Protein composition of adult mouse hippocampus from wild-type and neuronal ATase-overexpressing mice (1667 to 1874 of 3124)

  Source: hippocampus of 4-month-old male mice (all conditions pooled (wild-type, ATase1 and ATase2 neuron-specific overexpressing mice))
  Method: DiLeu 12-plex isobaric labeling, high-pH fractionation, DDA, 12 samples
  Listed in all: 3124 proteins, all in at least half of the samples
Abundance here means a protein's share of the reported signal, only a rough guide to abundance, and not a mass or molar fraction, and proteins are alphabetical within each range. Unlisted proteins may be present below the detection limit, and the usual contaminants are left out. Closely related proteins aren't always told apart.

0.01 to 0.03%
  Abhd6
  Acad8
  Acadvl
  Acot2
  Actn2
  Adcy1
  Adcy5
  Adcy9
  Adprs
  Aftph
  Ago3
  Agpat4
  Aifm3
  Apoo
  Araf
  Arcn1
  Arfgef2
  Arfip2
  Arpp19
  Asap1
  Atp1b3
  Atp2c1
  Atxn10
  Atxn2l
  Birc6
  Brap
  C1qa
  C1qc
  Cacnb2
  Calm3/Calm2/Calm1/…
  Camsap3
  Capza1
  Ccdc85a
  Ccdc88a
  Cdc42
  Chmp6
  Ckap4
  Clasp1
  Clpp
  Clstn1
  Cmtm4
  Coq3
  Cox7c
  Cpne4
  Csnk1e
  Csnk1g1
  Ctsa
  Cyb5r1
  Cygb
  Dcakd
  Dctn4
  Ddost
  Ddx19a
  Dhx36
  Dmxl1
  Dnajb11
  Dnajc11
  Dock9
  Dync1li2
  Ecpas
  Edc4
  Efhd2
  Eif4e
  Eipr1
  Elp1
  Elp3
  Emc1
  Emd
  Ensa
  Eps15l1
  Ermp1
  Fah
  Fam162a
  Farp1
  Fbxo2
  Fermt2
  Gabarapl1
  Gabrb1
  Gad2
  Gmpr2
  Gosr2
  Gpx4
  Grk6
  Gsr
  Gstm7/Gstm2
  Gstp1/Gstp2
  Hacd3
  Hdgf
  Hdhd3
  Hnrnpd
  Hnrnpul1
  Hpx
  Igbp1
  Ip6k1
  Irf2bpl
  Jam3
  Krt18
  Lmtk3
  Lrrc57
  Lrsam1
  Luc7l
  M6pr
  Map7d2
  Mapre1
  Marchf5
  Mast3
  Mcat
  Me2
  Mecr
  Mogs
  Mprip
  Mrpl39
  Mrps22
  Mrps30
  Mtarc2
  Mtmr12
  Mtmr9
  Naa15
  Nap1l1
  Ndufa7
  Ndufb1
  Ndufb3
  Nfs1
  Nif3l1
  Nrdc
  Osbpl8
  Pam
  Pbrm1
  Pdcd6
  Pfdn6
  Pfn2
  Phactr3
  Pid1
  Pitpnm2
  Plcg1
  Pnp
  Ppm1b
  Prrt3
  Psmc3
  Psmc5
  Psmd8
  Ptgfrn
  Ptms
  Pzp
  Rabepk
  Rabgap1
  Rap1gap
  Rasgrf2
  Rbbp7
  Rbm3
  Reps1
  Rpl18
  Rpl27a
  Rpl36
  Rps17
  Rsu1
  Sar1b
  Sdf2
  Sec22b
  Septin11
  Serinc1
  Sez6l
  Sh2d5
  Sh3bgrl2
  Sh3bgrl3
  Slc17a6
  Slc1a3
  Slc25a51
  Slc30a3
  Slc38a3
  Slc4a3
  Slc6a9
  Slc9a1
  Snph
  Snu13
  Sorcs3
  Sord
  Spryd7
  Srpk2/Srpk3/Srpk1
  Srsf5
  Ssb
  Sult4a1
  Syn3
  Synrg
  Tanc1
  Tbc1d15
  Tbcb
  Tcp11l1
  Tenm4
  Tex2
  Them6
  Tm9sf2
  Tom1
  Tomm40l
  Tph2/Tph1
  Trappc10
  Trim9
  Trp53i11
  Txlna
  Uba6
  Ubxn1
  Unc5a
  Vps33a
  Vps4a
  Vwa8
  Wdr44
  Xab2
  Zfyve1